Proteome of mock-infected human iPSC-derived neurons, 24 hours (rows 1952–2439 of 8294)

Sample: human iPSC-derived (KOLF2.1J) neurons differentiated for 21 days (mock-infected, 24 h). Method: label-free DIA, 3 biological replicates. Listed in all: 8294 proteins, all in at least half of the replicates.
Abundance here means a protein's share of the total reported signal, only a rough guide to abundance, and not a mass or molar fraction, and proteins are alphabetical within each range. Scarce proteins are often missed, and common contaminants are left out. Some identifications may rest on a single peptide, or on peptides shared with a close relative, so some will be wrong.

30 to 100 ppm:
gene	protein
AAGAB	Alpha- and gamma-adaptin-binding protein p34
ABI1	Abl interactor 1
ACAA1	3-ketoacyl-CoA thiolase, peroxisomal
ACAD9	Complex I assembly factor ACAD9, mitochondrial
ACADVL	Very long-chain specific acyl-CoA dehydrogenase, mitochondrial
ACBD3	Golgi resident protein GCP60
ACYP2	Acylphosphatase-2
ADAM10	Disintegrin and metalloproteinase domain-containing protein 10
ADD3	Gamma-adducin
ADK	Adenosine kinase
ADPRS	ADP-ribosylhydrolase ARH3
ADSL	Adenylosuccinate lyase
AGAP1	Arf-GAP with GTPase, ANK repeat and PH domain-containing protein 1
AGTPBP1	Cytosolic carboxypeptidase 1
ALG9	Alpha-1,2-mannosyltransferase ALG9
ANKMY2	Ankyrin repeat and MYND domain-containing protein 2
ANXA7	Annexin A7
APOOL	MICOS complex subunit MIC27
ARFGAP1	ADP-ribosylation factor GTPase-activating protein 1
ARFGAP2	ADP-ribosylation factor GTPase-activating protein 2
ARHGAP21	Rho GTPase-activating protein 21
ARHGEF12	Rho guanine nucleotide exchange factor 12
ARID3B	AT-rich interactive domain-containing protein 3B
ARMC1	Armadillo repeat-containing protein 1
ARMC10	Armadillo repeat-containing protein 10
ARMC6	Armadillo repeat-containing protein 6
ARMCX1	Armadillo repeat-containing X-linked protein 1
ARRB2	Beta-arrestin-2
ARSA	Arylsulfatase A
ARVCF	Splicing regulator ARVCF
ASAP1	Arf-GAP with SH3 domain, ANK repeat and PH domain-containing protein 1
ASIC1	Acid-sensing ion channel 1
ATG3	Ubiquitin-like-conjugating enzyme ATG3
ATG4B	Cysteine protease ATG4B
ATP13A1	Endoplasmic reticulum transmembrane helix translocase
ATP2B4	Plasma membrane calcium-transporting ATPase 4
ATP5F1D	ATP synthase F(1) complex subunit delta, mitochondrial
ATP8A2	Phospholipid-transporting ATPase IB
AUH	Methylglutaconyl-CoA hydratase, mitochondrial
BAZ1B	Tyrosine-protein kinase BAZ1B
BCKDHA	2-oxoisovalerate dehydrogenase subunit alpha, mitochondrial
BCS1L	Mitochondrial chaperone BCS1
BTBD17	BTB/POZ domain-containing protein 17
C1QTNF4	Complement C1q tumor necrosis factor-related protein 4
C2CD5	C2 domain-containing protein 5
CACNA2D2	Voltage-dependent calcium channel subunit alpha-2/delta-2
CACNB3	Voltage-dependent L-type calcium channel subunit beta-3
CALU	Calumenin
CAMK1D	Calcium/calmodulin-dependent protein kinase type 1D
CAMK2A	Calcium/calmodulin-dependent protein kinase type II subunit alpha
CAMK2D	Calcium/calmodulin-dependent protein kinase type II subunit delta
CAMSAP1	Calmodulin-regulated spectrin-associated protein 1
CAMSAP2	Calmodulin-regulated spectrin-associated protein 2
CAPN5	Calpain-5
CBL	E3 ubiquitin-protein ligase CBL
CBLB	E3 ubiquitin-protein ligase CBL-B
CCAR1	Cell division cycle and apoptosis regulator protein 1
CCDC50	Coiled-coil domain-containing protein 50
CD81	CD81 antigen
CDC5L	Cell division cycle 5-like protein
CDH4	Cadherin-4
CEP41	Centrosomal protein of 41 kDa
CEPT1	Choline/ethanolaminephosphotransferase 1
CERS6	Ceramide synthase 6
CES1	Liver carboxylesterase 1
CHAT	Choline O-acetyltransferase
CHID1	Chitinase domain-containing protein 1
CHMP1A	Charged multivesicular body protein 1a
CHMP6	Charged multivesicular body protein 6
CHMP7	Charged multivesicular body protein 7
CHN1	N-chimaerin
CHTOP	Chromatin target of PRMT1 protein
CIAPIN1	Anamorsin
CLCN3	H(+)/Cl(-) exchange transporter 3
CLPB	Mitochondrial disaggregase
CLPP	ATP-dependent Clp protease proteolytic subunit, mitochondrial
CLUH	Clustered mitochondria protein homolog
CNN2	Calponin-2
CNOT1	CCR4-NOT transcription complex subunit 1
CNPY3	Protein canopy homolog 3
CNTNAP2	Contactin-associated protein-like 2
CPD	Carboxypeptidase D
CPEB4	Cytoplasmic polyadenylation element-binding protein 4
CPOX	Oxygen-dependent coproporphyrinogen-III oxidase, mitochondrial
CRBN	Protein cereblon
CRYZ	Quinone oxidoreductase
CSNK1G2/CSNK1G1/CSNK1G3	Casein kinase I isoform gamma-2
CSRP1	Cysteine and glycine-rich protein 1
CUL1	Cullin-1
CYGB	Cytoglobin
CZIB	CXXC motif containing zinc binding protein
DAB2IP	Disabled homolog 2-interacting protein
DAP3	Small ribosomal subunit protein mS29
DARS2	Aspartate--tRNA ligase, mitochondrial
DBT	Lipoamide acyltransferase component of branched-chain alpha-keto acid dehydrogenase complex, mitochondrial
DCAKD	Dephospho-CoA kinase domain-containing protein
DCLK2	Serine/threonine-protein kinase DCLK2
DDI2	Protein DDI1 homolog 2
DDX21	Nucleolar RNA helicase 2
DDX23	Probable ATP-dependent RNA helicase DDX23
DDX42	ATP-dependent RNA helicase DDX42
DDX46	Probable ATP-dependent RNA helicase DDX46
DICER1	Endoribonuclease Dicer
DMTN	Dematin
DNAJB6/DNAJB7/DNAJB3	DnaJ homolog subfamily B member 6
DNAJC8	DnaJ homolog subfamily C member 8
DOCK7	Dedicator of cytokinesis protein 7
DRG1	Developmentally-regulated GTP-binding protein 1
DST	Dystonin
DTX3	Probable E3 ubiquitin-protein ligase DTX3
DTYMK	Thymidylate kinase
EDC3	Enhancer of mRNA-decapping protein 3
EFHD2	EF-hand domain-containing protein D2
EFNB3	Ephrin-B3
EHD4/EHD3	EH domain-containing protein 4
EIF2A	Eukaryotic translation initiation factor 2A
EIF2B2	Translation initiation factor eIF2B subunit beta
EIF3J	Eukaryotic translation initiation factor 3 subunit J
EIF4G3	Eukaryotic translation initiation factor 4 gamma 3
ELOVL5	Very long chain fatty acid elongase 5
EMC3	ER membrane protein complex subunit 3
EMC7	Endoplasmic reticulum membrane protein complex subunit 7
EMD	Emerin
ENO3	Beta-enolase
EPHB3	Ephrin type-B receptor 3
EPS15L1	Epidermal growth factor receptor substrate 15-like 1
ERI3	ERI1 exoribonuclease 3
EXOC1	Exocyst complex component 1
EXOC6B	Exocyst complex component 6B
FAF1	FAS-associated factor 1
FAM162A	Protein FAM162A
FBXO41	F-box only protein 41
FDXR	NADPH:adrenodoxin oxidoreductase, mitochondrial
FERMT2/FERMT1	Fermitin family homolog 2
FIBP	Acidic fibroblast growth factor intracellular-binding protein
FLAD1	FAD synthase
FNTA	Protein farnesyltransferase/geranylgeranyltransferase type-1 subunit alpha
FRK	Tyrosine-protein kinase FRK
FYTTD1	UAP56-interacting factor
GABRA3	Gamma-aminobutyric acid receptor subunit alpha-3
GADD45GIP1	Large ribosomal subunit protein mL64
GALE	UDP-glucose 4-epimerase
GALK1	Galactokinase
GALNT2	Polypeptide N-acetylgalactosaminyltransferase 2
GAR1	H/ACA ribonucleoprotein complex subunit 1
GCDH	Glutaryl-CoA dehydrogenase, mitochondrial
GGA1	ADP-ribosylation factor-binding protein GGA1
GGPS1	Geranylgeranyl pyrophosphate synthase
GHITM	Growth hormone-inducible transmembrane protein
GLMN	Glomulin
GMDS	GDP-mannose 4,6 dehydratase
GMPPB	Mannose-1-phosphate guanylyltransferase catalytic subunit beta
GMPR2	GMP reductase 2
GNS	N-acetylglucosamine-6-sulfatase
GOLT1B	Vesicle transport protein GOT1B
GPM6A	Neuronal membrane glycoprotein M6-a
GRIP1	Glutamate receptor-interacting protein 1
GRK5	G protein-coupled receptor kinase 5
GSN	Gelsolin
GSTZ1	Maleylacetoacetate isomerase
GTF2F1	General transcription factor IIF subunit 1
GTF2F2	General transcription factor IIF subunit 2
GYS1	Glycogen [starch] synthase, muscle
HBS1L	HBS1-like protein
HCFC1	Host cell factor 1
HDHD5	Haloacid dehalogenase-like hydrolase domain-containing 5
HECW1	E3 ubiquitin-protein ligase HECW1
HERC4	Probable E3 ubiquitin-protein ligase HERC4
HIBADH	3-hydroxyisobutyrate dehydrogenase, mitochondrial
HID1	Protein HID1
HINT2	Adenosine 5'-monophosphoramidase HINT2
HMGN4	High mobility group nucleosome-binding domain-containing protein 4
HMOX2	Heme oxygenase 2
HSD17B7	3-keto-steroid reductase/17-beta-hydroxysteroid dehydrogenase 7
HTATSF1	17S U2 SnRNP complex component HTATSF1
IDH3B	Isocitrate dehydrogenase [NAD] subunit beta, mitochondrial
IDH3G	Isocitrate dehydrogenase [NAD] subunit gamma, mitochondrial
IGF2R	Cation-independent mannose-6-phosphate receptor
IGFBPL1	Insulin-like growth factor-binding protein-like 1
IK	Protein Red
IMPDH1	Inosine-5'-monophosphate dehydrogenase 1
IPO4	Importin-4
IQSEC1	IQ motif and SEC7 domain-containing protein 1
ISOC2	Isochorismatase domain-containing protein 2
ITM2B	Integral membrane protein 2B
ITSN1	Intersectin-1
KCNQ2	Potassium voltage-gated channel subfamily KQT member 2
KDM1A	Lysine-specific histone demethylase 1A
KIAA0513	Uncharacterized protein KIAA0513
KIAA0930	Uncharacterized protein KIAA0930
KIF13A/KIF13B	Kinesin-like protein KIF13A
KIF5A	Kinesin heavy chain isoform 5A
KIFAP3/UFL1	Kinesin-associated protein 3
KPNA1	Importin subunit alpha-5
KRT8	Keratin, type II cytoskeletal 8
KSR2/KSR1	Kinase suppressor of Ras 2
LAMTOR2	Ragulator complex protein LAMTOR2
LAMTOR3	Ragulator complex protein LAMTOR3
LARS2	Leucine--tRNA ligase, mitochondrial
LAS1L	Ribosomal biogenesis protein LAS1L
LBR	Delta(14)-sterol reductase LBR
LDAH	Lipid droplet-associated hydrolase
LGALSL	Galectin-related protein
LGI2	Leucine-rich repeat LGI family member 2
LIG3	DNA ligase 3
LIN7C	Protein lin-7 homolog C
LMAN2L	VIP36-like protein
LRRFIP1	Leucine-rich repeat flightless-interacting protein 1
LRSAM1	E3 ubiquitin-protein ligase LRSAM1
LSM14A	Protein LSM14 homolog A
LSM2	U6 snRNA-associated Sm-like protein LSm2
MADD	MAP kinase-activating death domain protein
MAOA	Amine oxidase [flavin-containing] A
MAPK10	Mitogen-activated protein kinase 10
MARCHF5	E3 ubiquitin-protein ligase MARCHF5
MAST1	Microtubule-associated serine/threonine-protein kinase 1
MAT2B	Methionine adenosyltransferase 2 subunit beta
MB21D2	Nucleotidyltransferase MB21D2
MBLAC2	Acyl-coenzyme A thioesterase MBLAC2
MCM5	DNA replication licensing factor MCM5
METAP1	Methionine aminopeptidase 1
MFSD10	Major facilitator superfamily domain-containing protein 10
MGST1	Microsomal glutathione S-transferase 1
MOB1B/MOB1A	MOB kinase activator 1B
MRPL11	Large ribosomal subunit protein uL11m
MRPL15	Large ribosomal subunit protein uL15m
MRPL16	Large ribosomal subunit protein uL16m
MRPL17	Large ribosomal subunit protein bL17m
MRPL22	Large ribosomal subunit protein uL22m
MRPL24	Large ribosomal subunit protein uL24m
MRPL3	Large ribosomal subunit protein uL3m
MRPL38	Large ribosomal subunit protein mL38
MRPL39	Large ribosomal subunit protein mL39
MRPL41	Large ribosomal subunit protein mL41
MRPL47	Large ribosomal subunit protein uL29m
MRPS17	Small ribosomal subunit protein uS17m
MRPS18B	Small ribosomal subunit protein mS40
MRPS22	Small ribosomal subunit protein mS22
MRPS27	Small ribosomal subunit protein mS27
MRPS28	Small ribosomal subunit protein bS1m
MRPS5	Small ribosomal subunit protein uS5m
MRPS9	Small ribosomal subunit protein uS9m
MSH6	DNA mismatch repair protein Msh6
MSI2	RNA-binding protein Musashi homolog 2
MT-ND2	NADH-ubiquinone oxidoreductase chain 2
MT-ND5	NADH-ubiquinone oxidoreductase chain 5
MTAP	S-methyl-5'-thioadenosine phosphorylase
MTMR1	Phosphatidylinositol-3-phosphate phosphatase MTMR1
MTMR2	Phosphatidylinositol-3,5-bisphosphate 3-phosphatase MTMR2
MTMR9	Myotubularin-related protein 9
MVB12B	Multivesicular body subunit 12B
NAA10	N-alpha-acetyltransferase 10
NAA50	N-alpha-acetyltransferase 50
NARS2	Asparaginyl-tRNA synthetase
NAT10	RNA cytidine acetyltransferase
NAT14	Probable N-acetyltransferase 14
NCBP2	Nuclear cap-binding protein subunit 2
NDUFA2	NADH dehydrogenase [ubiquinone] 1 alpha subcomplex subunit 2
NDUFA5	NADH dehydrogenase [ubiquinone] 1 alpha subcomplex subunit 5
NDUFA6	NADH dehydrogenase [ubiquinone] 1 alpha subcomplex subunit 6
NDUFA8	NADH dehydrogenase [ubiquinone] 1 alpha subcomplex subunit 8
NDUFB7	NADH dehydrogenase [ubiquinone] 1 beta subcomplex subunit 7
NDUFB9	NADH dehydrogenase [ubiquinone] 1 beta subcomplex subunit 9
NDUFC2	NADH dehydrogenase [ubiquinone] 1 subunit C2
NDUFS8	NADH dehydrogenase [ubiquinone] iron-sulfur protein 8, mitochondrial
NDUFV2	NADH dehydrogenase [ubiquinone] flavoprotein 2, mitochondrial
NHLRC2	NHL repeat-containing protein 2
NME3	Nucleoside diphosphate kinase 3
NQO2	Ribosyldihydronicotinamide dehydrogenase [quinone]
NRDC	Nardilysin
NRXN1	Neurexin-1
NSUN2	RNA cytosine C(5)-methyltransferase NSUN2
NTPCR	Cancer-related nucleoside-triphosphatase
NUDCD1	NudC domain-containing protein 1
NUDT2	Bis(5'-nucleosyl)-tetraphosphatase [asymmetrical]
NUDT5	ADP-sugar pyrophosphatase
NUMA1	Nuclear mitotic apparatus protein 1
NUP155	Nuclear pore complex protein Nup155
NUP160	Nuclear pore complex protein Nup160
NUP205	Nuclear pore complex protein Nup205
NXF1	Nuclear RNA export factor 1
OCRL	Inositol polyphosphate 5-phosphatase OCRL
OLFM1	Noelin
OSBPL9	Oxysterol-binding protein-related protein 9
PANX1	Pannexin-1
PC	Pyruvate carboxylase, mitochondrial
PCDH1	Protocadherin-1
PCNA	Proliferating cell nuclear antigen
PCSK1	Neuroendocrine convertase 1
PDCD6	Programmed cell death protein 6
PDE2A	cGMP-dependent 3',5'-cyclic phosphodiesterase
PDHX	Pyruvate dehydrogenase protein X component, mitochondrial
PDP1	[Pyruvate dehydrogenase [acetyl-transferring]]-phosphatase 1, mitochondrial
PDPK1	3-phosphoinositide-dependent protein kinase 1
PDXDC2P/PDXDC1	Putative pyridoxal-dependent decarboxylase domain-containing protein 2
PELP1	Proline-, glutamic acid- and leucine-rich protein 1
PEX11B	Peroxisomal membrane protein 11B
PGAM2	Phosphoglycerate mutase 2
PGAP1	GPI inositol-deacylase
PIGK	GPI-anchor transamidase
PIGS	GPI-anchor transamidase component PIGS
PIP4P2	Type 2 phosphatidylinositol 4,5-bisphosphate 4-phosphatase
PITPNM1	Membrane-associated phosphatidylinositol transfer protein 1
PITRM1	Presequence protease, mitochondrial
PLCD1	1-phosphatidylinositol 4,5-bisphosphate phosphodiesterase delta-1
PLCL2	Inactive phospholipase C-like protein 2
PLEKHA5	Pleckstrin homology domain-containing family A member 5
PLXNA2	Plexin-A2
PLXNB1	Plexin-B1
PNN	Pinin
PNPO	Pyridoxine-5'-phosphate oxidase
PNPT1	Polyribonucleotide nucleotidyltransferase 1, mitochondrial
POLR2C	DNA-directed RNA polymerase II subunit RPB3
PPFIA2	Liprin-alpha-2
PPIG	Peptidyl-prolyl cis-trans isomerase G
PPP1R21	Protein phosphatase 1 regulatory subunit 21
PPP2R2D	Serine/threonine-protein phosphatase 2A 55 kDa regulatory subunit B delta isoform
PPP3CC	Serine/threonine-protein phosphatase 2B catalytic subunit gamma isoform
PPP6R3	Serine/threonine-protein phosphatase 6 regulatory subunit 3
PPT1	Palmitoyl-protein thioesterase 1
PQBP1	Polyglutamine-binding protein 1
PREB	Guanine nucleotide-exchange factor SEC12
PRKAA1	5'-AMP-activated protein kinase catalytic subunit alpha-1
PRKAB1	5'-AMP-activated protein kinase subunit beta-1
PRKAG2/PRKAG1	5'-AMP-activated protein kinase subunit gamma-2
PRKAR1A	cAMP-dependent protein kinase type I-alpha regulatory subunit
PRKCD	Protein kinase C delta type
PRMT2	Protein arginine N-methyltransferase 2
PRNP	Major prion protein
PRPF31	U4/U6 small nuclear ribonucleoprotein Prp31
PRRT2	Proline-rich transmembrane protein 2
PSME3	Proteasome activator complex subunit 3
PTCD3	Small ribosomal subunit protein mS39
PTP4A1	Protein tyrosine phosphatase type IVA 1
PTPN23	Tyrosine-protein phosphatase non-receptor type 23
PTPN9	Tyrosine-protein phosphatase non-receptor type 9
PTPRF	Receptor-type tyrosine-protein phosphatase F
PTTG1IP	Pituitary tumor-transforming gene 1 protein-interacting protein
PYCR2	Pyrroline-5-carboxylate reductase 2
RAB9A/RAB9B	Ras-related protein Rab-9A
RABGGTB	Geranylgeranyl transferase type-2 subunit beta
RALGAPB	Ral GTPase-activating protein subunit beta
RANGAP1	Ran GTPase-activating protein 1
RAP1GAP	Rap1 GTPase-activating protein 1
RAP1GAP2	Rap1 GTPase-activating protein 2
RAP2A	Ras-related protein Rap-2a
RAP2B	Ras-related protein Rap-2b
RBM12B	RNA-binding protein 12B
RBM17	Splicing factor 45
RBMXL1	RNA binding motif protein, X-linked-like-1
RBX1	E3 ubiquitin-protein ligase RBX1
RECQL	ATP-dependent DNA helicase Q1
RELCH	RAB11-binding protein RELCH
REM2	GTP-binding protein REM 2
REPS1	RalBP1-associated Eps domain-containing protein 1
RMDN1	Regulator of microtubule dynamics protein 1
RMDN3	Regulator of microtubule dynamics protein 3
RNPEP	Aminopeptidase B
RPA3	Replication protein A 14 kDa subunit
RPL39P5/RPL39	Putative ribosomal protein eL39-like 5
RPLP1	Large ribosomal subunit protein P1
RRAGA/RRAGB	Ras-related GTP-binding protein A
RRM1	Ribonucleoside-diphosphate reductase large subunit
RUFY2	RUN and FYVE domain-containing protein 2
RUSF1	RUS family member 1
SACS	Sacsin
SAMHD1	Deoxynucleoside triphosphate triphosphohydrolase SAMHD1
SBF1	Myotubularin-related protein 5
SCAMP3	Secretory carrier-associated membrane protein 3
SCAMP4	Secretory carrier-associated membrane protein 4
SCARB2	Lysosome membrane protein 2
SCN3B	Sodium channel regulatory subunit beta-3
SCN4A/SCN1A/SCN8A/…	Sodium channel protein type 4 subunit alpha
SCYL1	N-terminal kinase-like protein
SCYL2	SCY1-like protein 2
SDF2	Stromal cell-derived factor 2
SEC13	Protein SEC13 homolog
SEC24B	Protein transport protein Sec24B
SEC62	Translocation protein SEC62
SELENOH	Selenoprotein H
SEMA3C	Semaphorin-3C
SEMA4C	Semaphorin-4C
SEPTIN8	Septin-8
SEZ6L2	Seizure 6-like protein 2
SF3A3	Splicing factor 3A subunit 3
SH3GLB2	Endophilin-B2
SHPRH	E3 ubiquitin-protein ligase SHPRH
SKP1	S-phase kinase-associated protein 1
SLC29A1	Equilibrative nucleoside transporter 1
SLC30A9	Proton-coupled zinc antiporter SLC30A9, mitochondrial
SLC4A8	Electroneutral sodium bicarbonate exchanger 1
SLC5A6	Sodium-dependent multivitamin transporter
SLC7A1	High affinity cationic amino acid transporter 1
SLIRP	SRA stem-loop-interacting RNA-binding protein, mitochondrial
SLK	STE20-like serine/threonine-protein kinase
SMAP2	Stromal membrane-associated protein 2
SMC3	Structural maintenance of chromosomes protein 3
SMYD3	Histone-lysine N-methyltransferase SMYD3
SNX27	Sorting nexin-27
SNX9	Sorting nexin-9
SON	Protein SON
SPAST	Spastin
SPIN1	Spindlin-1
SRI	Sorcin
SRP19	Signal recognition particle 19 kDa protein
SRP54	Signal recognition particle subunit SRP54
SRR	Serine racemase
SRSF5	Serine/arginine-rich splicing factor 5
SSR3	Translocon-associated protein subunit gamma
STAU2	Double-stranded RNA-binding protein Staufen homolog 2
STK24/STK26	Serine/threonine-protein kinase 24
STK3/STK4	Serine/threonine-protein kinase 3
STRN	Striatin
STX1A	Syntaxin-1A
STX7	Syntaxin-7
SULT4A1	Sulfotransferase 4A1
SUMO1/SUMO1P1	Small ubiquitin-related modifier 1
SURF1	Surfeit locus protein 1
SYN2	Synapsin-2
SYN3	Synapsin-3
SYT5	Synaptotagmin-5
TANC2	Protein TANC2
TBC1D13	TBC1 domain family member 13
TBCC	Tubulin-specific chaperone C
TBCE	Tubulin-specific chaperone E
TCEA1/TCEA2	Transcription elongation factor A protein 1
TCERG1	Transcription elongation regulator 1
TCOF1	Treacle protein
TENM4	Teneurin-4
TEX10	Testis-expressed protein 10
THYN1	Thymocyte nuclear protein 1
TIA1	Cytotoxic granule associated RNA binding protein TIA1
TKFC	Triokinase/FMN cyclase
TLE3/TLE2/TLE1/…	Transducin-like enhancer protein 3
TM9SF3	Transmembrane 9 superfamily member 3
TMCO1	Calcium load-activated calcium channel
TMED4	Transmembrane emp24 domain-containing protein 4
TMEM205	Transmembrane protein 205
TMEM65	Transmembrane protein 65
TMOD1	Tropomodulin-1
TMSB4X	Thymosin beta-4
TMX2	Thioredoxin-related transmembrane protein 2
TMX3	Protein disulfide-isomerase TMX3
TRAPPC1	Trafficking protein particle complex subunit 1
TRAPPC4	Trafficking protein particle complex subunit 4
TRAPPC5	Trafficking protein particle complex subunit 5
TRIM36	E3 ubiquitin-protein ligase TRIM36
TRNT1	CCA tRNA nucleotidyltransferase 1, mitochondrial
TSPAN31/TSPAN13	Tetraspanin-31
TTBK1	Tau-tubulin kinase 1
TTC5	Tetratricopeptide repeat protein 5
TUBG1	Tubulin gamma-1 chain
TXNDC9	Thioredoxin domain-containing protein 9
UBE4B	Ubiquitin conjugation factor E4 B
UBLCP1	Ubiquitin-like domain-containing CTD phosphatase 1
UBTF	Nucleolar transcription factor 1
UBXN1	UBX domain-containing protein 1
UCHL5	Ubiquitin carboxyl-terminal hydrolase isozyme L5
UFC1	Ubiquitin-fold modifier-conjugating enzyme 1
UNC13A	Protein unc-13 homolog A
UPF2	Regulator of nonsense transcripts 2
UROD	Uroporphyrinogen decarboxylase
USP15	Ubiquitin carboxyl-terminal hydrolase 15
USP22	Ubiquitin carboxyl-terminal hydrolase 22
USP47	Ubiquitin carboxyl-terminal hydrolase 47
VANGL2	Vang-like protein 2
VPS13A	Intermembrane lipid transfer protein VPS13A
VPS13C	Intermembrane lipid transfer protein VPS13C
VPS16	Vacuolar protein sorting-associated protein 16 homolog
VPS4B	Vacuolar protein sorting-associated protein 4B
VPS51	Vacuolar protein sorting-associated protein 51 homolog
VPS53	Vacuolar protein sorting-associated protein 53 homolog
VSNL1	Visinin-like protein 1
VWA5A	von Willebrand factor A domain-containing protein 5A
WASF1	Actin-binding protein WASF1
WASHC5	WASH complex subunit 5
WASL	Actin nucleation-promoting factor WASL
WDR18	WD repeat-containing protein 18
WDR44	WD repeat-containing protein 44
WDR48	WD repeat-containing protein 48
WIPI2	WD repeat domain phosphoinositide-interacting protein 2
XRCC1	DNA repair protein XRCC1
XRN2	5'-3' exoribonuclease 2
YTHDF1/YTHDF3	YTH domain-containing family protein 1
ZFR	Zinc finger RNA-binding protein
ZFYVE1	Zinc finger FYVE domain-containing protein 1
ZNF326	DBIRD complex subunit ZNF326
ZNF638	Zinc finger protein 638